# Sus scrofa ARVCF delta catenin family member (ARVCF) [ENSSSCP00000010806]

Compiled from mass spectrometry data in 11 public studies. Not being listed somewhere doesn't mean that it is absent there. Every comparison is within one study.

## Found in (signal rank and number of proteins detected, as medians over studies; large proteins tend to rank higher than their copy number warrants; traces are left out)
- left atrium [rank 680 of 5200 (1 study)]
- left ventricle [rank 680 of 5000 (1 study)]
- right ventricle [rank 710 of 5000 (1 study)]
- right atrium [rank 820 of 5200 (1 study)]
- kidney [rank 780 of 3300 (1 study)]
- heart [rank 690 of 1400 (1 study)]
- glomerulus [rank 710 of 1400 (1 study)]
- heart left ventricle [rank 1300 of 3500 (1 study)]
- anterior pituitary cells [rank 2100 of 6400 (1 study)]
- caudate nucleus [rank 2300 of 5100 (1 study)]
- heart [rank 1600 of 2400 (1 study)]
- endometrium [rank 2400 of 5100 (1 study)]
- longissimus dorsi muscle [rank 2600 of 5100 (1 study)]
- cerebral cortex [rank 3000 of 4600 (1 study)]
- pancreas [rank 3900 of 6900 (1 study)]

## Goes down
- longissimus dorsi muscle of large-body Lijiang pigs | 6 months vs 0 months old, large-body Lijiang pigs | 1.9× (n=3)